## Putative trans-sialidase, Group V (C4B63_24g287) in Trypanosoma cruzi

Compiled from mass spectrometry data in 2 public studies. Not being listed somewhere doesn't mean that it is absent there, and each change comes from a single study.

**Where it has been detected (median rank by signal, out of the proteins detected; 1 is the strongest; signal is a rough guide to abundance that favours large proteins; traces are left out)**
- trypomastigotes | rank 400 of 2300 (1 study)
- cultured cells | rank 2000 of 3300 (1 study)

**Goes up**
- cell-derived trypomastigotes vs epimastigotes [Trypanosoma cruzi Sylvio X10 cell culture-derived trypomastigotes from infected H9-C2 cardiomyocyte cultures vs Trypanosoma cruzi Sylvio X10 epimastigotes from axenic culture]: 30x (n=4)